Title: Kinesin-like protein Klp10A (Klp10A) in Drosophila melanogaster [Q960Z0]

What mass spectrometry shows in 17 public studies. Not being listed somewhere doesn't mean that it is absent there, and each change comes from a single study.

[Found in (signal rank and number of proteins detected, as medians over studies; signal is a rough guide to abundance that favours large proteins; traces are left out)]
S2R+ cells  #730 of 4200 (1 study)
preblastoderm embryo extract  #590 of 2500 (1 study)
testis  #1100 of 5700 (1 study)
S2 cells  #640 of 1400 (1 study)
S2 cells (Drosophila melanogaster with Cricket paralysis virus)  #660 of 1400 (1 study)
embryo  #730 of 1600 (1 study)
whole body  #1900 of 4900 (2 studies, 1700 to 2100)
prepupa  #2500 of 6900 (1 study)
larva  #2500 of 5100 (2 studies, 2300 to 2700)
head  #2800 of 5300 (3 studies, 560 to 2900)

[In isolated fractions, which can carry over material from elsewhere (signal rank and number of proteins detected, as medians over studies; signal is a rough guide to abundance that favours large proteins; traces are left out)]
embryo, nucleus  #210 of 3600 (1 study)
L2-4 cells, chromatin  #400 of 3400 (1 study)
Kc167 cells, nucleus  #570 of 3600 (1 study)
L2-4 cells, final pellet  #690 of 3300 (1 study)
L2-4 cells, soluble nuclear extract  #840 of 3800 (1 study)
S2 cells, lipid droplets  #970 of 4100 (1 study)
L2-4 cells, cytoplasm  #960 of 3300 (1 study)
L2-4 cells, membranes  #1200 of 3900 (1 study)

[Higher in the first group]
whole third instar Drosophila melanogaster larvae; POLγ exonuclease-deficient mtDNA mutator vs tamas wild-type control: 1.5x (n=4)

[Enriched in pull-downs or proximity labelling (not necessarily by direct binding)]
anti-GFP pull-downs from 0-2 hour old Drosophila melanogaster embryos; GFP-Muskelin pull-down vs non-transgenic control pull-down: quantified only in GFP-Muskelin (n=2)
nucleic acid affinity pull-downs from lysates of whole Drosophila melanogaster flies; 5' triphosphate dsRNA vs 5' hydroxyl dsRNA: 860x (n=3)
nucleic acid affinity pull-downs from lysates of whole Drosophila melanogaster flies; 5' cap0 dsRNA vs 5' hydroxyl dsRNA: 16x (n=3)